## PHIP (Pleckstrin homology domain interacting protein), Gallus gallus

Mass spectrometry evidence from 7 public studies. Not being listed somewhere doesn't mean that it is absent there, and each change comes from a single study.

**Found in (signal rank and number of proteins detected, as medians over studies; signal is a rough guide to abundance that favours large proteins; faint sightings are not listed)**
bursa of Fabricius (Gallus gallus with Reticuloendotheliosis virus) [no. 1200 of 5600 (1 study)]
chondrogenic micromass culture [no. 2600 of 5900 (1 study)]
DT40 cells [no. 2600 of 6100 (1 study)]
midbrain [no. 3500 of 5800 (1 study)]

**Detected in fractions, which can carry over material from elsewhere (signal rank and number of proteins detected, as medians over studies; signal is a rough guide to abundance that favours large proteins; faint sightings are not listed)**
cultured cells, chromosome scaffold [no. 20 of 300 (1 study)]
DT40 cells, chromatin [no. 560 of 4200 (1 study)]

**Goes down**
day 15 vs day 1 of chondrogenic culture, in chondrogenic micromass cultures from chicken embryonic limb bud chondroprogenitor cells: 2.4x (n=3)
day 6 vs day 1 of chondrogenic culture, in chondrogenic micromass cultures from chicken embryonic limb bud chondroprogenitor cells: 1.6x (n=3)

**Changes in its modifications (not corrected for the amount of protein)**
S883+S884+S885 phosphorylation (F1NXP9): 4 h incubation at 37.8 °C vs diapause, in chicken embryos (blastoderm): 1.8x higher (n=3)